Title: Canis lupus Prefoldin subunit 1 (LOC102152612) [E2R297]

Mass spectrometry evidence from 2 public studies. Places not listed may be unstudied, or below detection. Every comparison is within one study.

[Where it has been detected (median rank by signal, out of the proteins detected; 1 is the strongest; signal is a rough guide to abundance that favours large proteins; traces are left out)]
MDCK cells (Canis lupus familiaris with Influenza A virus): no. 440 of 1300 (1 study)
SI-6 cells (Canis lupus familiaris with Influenza A virus): no. 460 of 1300 (1 study)
endothelial colony-forming cells: no. 2700 of 7200 (1 study)